Mycolicibacterium smegmatis Large ribosomal subunit protein bL33B (rpmG2)

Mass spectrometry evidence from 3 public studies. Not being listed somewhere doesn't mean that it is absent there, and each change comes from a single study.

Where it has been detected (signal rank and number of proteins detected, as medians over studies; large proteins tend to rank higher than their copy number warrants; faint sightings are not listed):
cultured cells — rank 520 of 3600 (3 studies, 280 to 810)

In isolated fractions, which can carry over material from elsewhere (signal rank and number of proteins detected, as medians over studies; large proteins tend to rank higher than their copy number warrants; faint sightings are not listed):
cultured cells, ribosomes — rank 110 of 3100 (1 study)

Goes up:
zinc-limited vs zinc-replete medium — Mycolicibacterium smegmatis mc2155 wild-type cultures — quantified only in WT zinc-limited (n=3)
altRP complement vs ΔaltRP mutant, both zinc-limited — Mycolicibacterium smegmatis mc2155 altRP deletion mutant complemented with altRP in trans cultures vs Mycolicibacterium smegmatis mc2155 altRP operon deletion mutant cultures — quantified only in Complement zinc-limited (n=3)

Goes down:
ΔaltRP mutant vs wild type, both zinc-limited — Mycolicibacterium smegmatis mc2155 altRP operon deletion mutant cultures vs Mycolicibacterium smegmatis mc2155 wild-type cultures — quantified only in WT zinc-limited (n=3)
ΔaltRP deletion vs ΔaltRP complemented with the altRP operon, zinc-limited — cell lysates of Mycolicibacterium smegmatis mc2155 cultured in Sauton's medium without zinc supplementation — quantified only in complemented (n=5)